== Malignant T-cell-amplified sequence (MCTS1) in Equus caballus ==

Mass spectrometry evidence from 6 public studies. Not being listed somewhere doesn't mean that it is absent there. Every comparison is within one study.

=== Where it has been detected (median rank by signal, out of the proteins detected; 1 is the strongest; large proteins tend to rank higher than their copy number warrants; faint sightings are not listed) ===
articular cartilage: no. 690 of 3000 (1 study)
left ventricle: no. 1300 of 3600 (2 studies, 700 to 2000)
myofibroblasts: no. 1300 of 3200 (1 study)
right atrium: no. 1500 of 3900 (2 studies, 870 to 2200)
left atrium: no. 1500 of 3100 (3 studies, 840 to 2100)
right ventricle: no. 2100 of 4600 (1 study)
superficial digital flexor tendon: no. 2400 of 4600 (1 study)